**FAM89A (Protein FAM89A) in Homo sapiens**

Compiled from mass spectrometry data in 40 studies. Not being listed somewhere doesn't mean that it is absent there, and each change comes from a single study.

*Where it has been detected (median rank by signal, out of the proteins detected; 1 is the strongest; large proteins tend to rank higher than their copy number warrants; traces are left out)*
cardiac endothelial cells — #3700 of 8400 (1 study)
skin organoid epidermis — #3600 of 7100 (1 study)
colorectal cancer organoids — #3600 of 6400 (1 study)
MD55A3 cells — #4200 of 7700 (1 study)
Huh7 cells — #4100 of 7200 (1 study)
endothelial colony forming cells — #4400 of 8300 (1 study)
A2780 cells — #4300 of 7600 (2 studies, 4200 to 4500)
jejunal enteroids — #4200 of 6700 (1 study)
blood outgrowth endothelial cells — #4700 of 8300 (1 study)
SK-N-BE(2) cells — #4500 of 7600 (1 study)
HT-29 cells — #5200 of 9400 (2 studies, 4400 to 5900)
HEK293 cells — #5100 of 8900 (3 studies, 4500 to 5900)
MelJuSo cells — #4500 of 6700 (1 study)
PSN1 cells — #5200 of 8900 (1 study)
HEK293T cells — #4900 of 7400 (5 studies, 3300 to 6300)
lung endothelial cells — #5300 of 8500 (1 study)
K562 cells — #5100 of 7800 (2 studies, 4600 to 5600)
T-REx-293 cells — #5600 of 8900 (1 study)
HCT116 cells — #5200 of 7400 (3 studies, 3900 to 5500)
MCF10A cells — #5500 of 8300 (2 studies, 4800 to 6200)
iPSC-derived cardiomyocytes — #6300 of 11000 (1 study)
iPSC-derived macrophages — #6000 of 9100 (1 study)
kidney endothelial cells — #5900 of 8500 (1 study)
HUVEC — #6100 of 8900 (2 studies, 5900 to 6400)

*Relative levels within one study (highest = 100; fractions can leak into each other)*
autonomic ganglia cancer cell lines 100, biliary tract cancer cell lines 41, endometrium cancer cell lines 40, skin cancer cell lines 37, down to pleura cancer cell lines 8

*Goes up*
human HEK293T cells; HBO1 overexpression vs empty vector: quantified only in HBO1 overexpression (n=3)
NP-40-insoluble fraction of human IMR90 lung fibroblasts; replicative senescent vs proliferative: 1.7-fold (n=4)
proliferative early-passage human IMR90 lung fibroblasts; Inflachromene (5 days) vs untreated: quantified only in Inflachromene (n=3)
H9 human embryonic stem cells differentiating into induced neurons by NGN2 induction; day 1 vs day 0 of neuronal differentiation: 2.3-fold (n=2)
H9 human embryonic stem cells differentiating into induced neurons by NGN2 induction; day 2 vs day 0 of neuronal differentiation: 4.1-fold (n=2)
H9 human embryonic stem cells differentiating into induced neurons by NGN2 induction; day 4 vs day 0 of neuronal differentiation: 4.5-fold (n=2)
H9 human embryonic stem cells differentiating into induced neurons by NGN2 induction; day 6 vs day 0 of neuronal differentiation: 5.8-fold (n=2); this study has 3 more such comparisons
human MCF7 breast cancer cells; long-term estrogen deprivation vs parental regular medium: 3.6-fold (n=3)
human SH-SY5Y neuroblastoma cells; FT671 vs DMSO, undifferentiated: quantified only in Undiff FT671 (n=3)

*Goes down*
human HCCLM3 hepatocellular carcinoma cells; TGFB1 (10 ng/mL, 48 h) vs untreated: quantified only in untreated (n=3)
human HMC3 microglial cells; Torin2 (24 h) vs DMSO: 2.1-fold (n=3)
human iPSC-derived cardiomyocytes; day 60 vs day 5 of maturation, cTnC D65A mutant: quantified only in D65A day 5 (n=3)

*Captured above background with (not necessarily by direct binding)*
pull-downs from the nuclear fraction of DSP-crosslinked human HEK293-F cells; anti-CCT3 IP vs mock IgG IP, nuclear fraction: quantified only in nucleus CCT3 (n=4)